== URH1 (Probable uridine nucleosidase 1) in Oryza sativa ==

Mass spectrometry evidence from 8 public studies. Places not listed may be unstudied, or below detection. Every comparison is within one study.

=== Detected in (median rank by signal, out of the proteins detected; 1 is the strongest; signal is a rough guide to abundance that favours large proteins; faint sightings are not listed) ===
• leaf (Oryza sativa with Magnaporthe oryzae); no. 1200 of 2300 (1 study)
• anther; no. 1000 of 1700 (1 study)
• leaf; no. 2200 of 6200 (5 studies, 880 to 2500)
• seed; no. 2700 of 6000 (1 study)
• seedling; no. 2300 of 4200 (1 study)
• shoot; no. 2400 of 4300 (1 study)
• shoot (Oryza sativa with Rhizoctonia solani); no. 2500 of 4300 (1 study)